## PE 20:4_18:0

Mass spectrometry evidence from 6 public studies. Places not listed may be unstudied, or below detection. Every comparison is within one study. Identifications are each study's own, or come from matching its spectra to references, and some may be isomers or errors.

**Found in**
- CD8+ T cells (Mus musculus)	2 studies
- U2OS cells (Homo sapiens)	1 study
- liver (Macaca fascicularis)	1 study
- blood serum (Macaca fascicularis)	1 study
- hepatic portal vein serum (Macaca fascicularis)	1 study
- blood serum (Mus musculus)	1 study
- feces (Mus musculus)	1 study
- liver (Mus musculus)	1 study
- brain (Mus musculus)	1 study

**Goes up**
- feces of female C57BL/6J mice bearing subcutaneous tumors | high-cellulose purified diet with 1.9% inulin vs low-fiber purified diet, both with anti-PD-1 | 3.8× (n=6)

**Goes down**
- peripheral blood serum of aged male cynomolgus macaques | high-fat high-sugar diet vs chow diet control | 2.4× (n=3)
- activated splenic naive CD8+ T cells from male C57BL/6J mice, cultured with anti-CD3, anti-CD28 and IL-2 for 24 h | G6pd knockout vs G6pd control | 5.9× (n=3)
- feces of female C57BL/6J mice bearing subcutaneous tumors | grain-based chow vs low-fiber purified diet, both with anti-PD-1 | 60× (n=6)